# Sus scrofa HSPA13 (Heat shock 70 kDa protein 13)

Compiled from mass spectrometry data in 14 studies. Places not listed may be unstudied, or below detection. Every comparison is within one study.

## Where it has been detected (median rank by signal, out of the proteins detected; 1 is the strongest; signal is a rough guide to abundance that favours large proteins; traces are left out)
- pituitary gland [#220 of 6400 (1 study)]
- anterior pituitary cells [#810 of 6400 (1 study)]
- granulosa cells [#820 of 3700 (2 studies, 350 to 1300)]
- pancreas [#1200 of 6500 (2 studies, 700 to 1700)]
- liver [#1600 of 5600 (1 study)]
- sperm [#980 of 1800 (1 study)]
- endometrium [#2200 of 5100 (1 study)]
- cerebral cortex [#2600 of 4600 (1 study)]
- pancreatic ductal organoids [#3600 of 8300 (1 study)]
- caudate nucleus [#2900 of 5100 (1 study)]
- lung [#4300 of 6100 (1 study)]

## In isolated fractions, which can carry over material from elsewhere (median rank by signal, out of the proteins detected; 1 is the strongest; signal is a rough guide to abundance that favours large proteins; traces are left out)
- seminal plasma, extracellular vesicles [#380 of 1500 (2 studies, 320 to 450)]